# Mitogen-activated protein kinase kinase kinase 20 (MAP3K20) in Sus scrofa

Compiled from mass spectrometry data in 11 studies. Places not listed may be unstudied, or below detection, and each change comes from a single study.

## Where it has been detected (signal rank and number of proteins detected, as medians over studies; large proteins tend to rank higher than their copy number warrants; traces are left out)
- longissimus dorsi muscle — #650 of 5100 (1 study)
- skeletal muscle — #600 of 3000 (1 study)
- artery — #820 of 2100 (1 study)
- heart — #1200 of 2400 (1 study)
- left atrium — #1800 of 5200 (1 study)
- right atrium — #1800 of 5200 (1 study)
- right ventricle — #1800 of 5000 (1 study)
- left ventricle — #1900 of 5000 (1 study)
- lung — #1900 of 4600 (1 study)
- heart left ventricle — #1900 of 3500 (1 study)
- lung — #2700 of 6100 (1 study)
- lung lower lobe — #2200 of 3200 (1 study)
- liver — #3200 of 5600 (1 study)
- pancreatic ductal organoids — #4000 of 8300 (1 study)

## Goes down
- skeletal muscle (tibialis cranialis) of 3.5-month-old pigs | Duchenne muscular dystrophy model (DMD exon 52 deletion) vs wild type | 1.5× (n=3)